# Bacteroides thetaiotaomicron BT_0313, Flavodoxin [Q8AAZ9]

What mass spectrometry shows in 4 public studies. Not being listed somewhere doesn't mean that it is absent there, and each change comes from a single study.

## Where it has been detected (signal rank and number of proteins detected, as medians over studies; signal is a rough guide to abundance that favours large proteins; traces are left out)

cultured cells (Bacteroides thetaiotaomicron with Agathobacter rectalis) — no. 320 of 2000 (1 study)
cultured cells — no. 510 of 1900 (4 studies, 340 to 1000)

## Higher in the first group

whole cells of Bacteroides thetaiotaomicron VPI-5482 | BT1221 (G6PDH) deletion vs wild type | 5.4-fold (n=6)
whole cells of Bacteroides thetaiotaomicron VPI-5482 | rokA (glucokinase) deletion vs wild type | 3.9-fold (n=5)
whole cells of Bacteroides thetaiotaomicron VPI-5482 | rokA deletion in ppGpp0 background vs ppGpp0 alone | 1.5-fold (n=6)

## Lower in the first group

whole cells of Bacteroides thetaiotaomicron VPI-5482 | ppGpp0 in rokA deletion vs rokA deletion alone | 2.5-fold (n=5)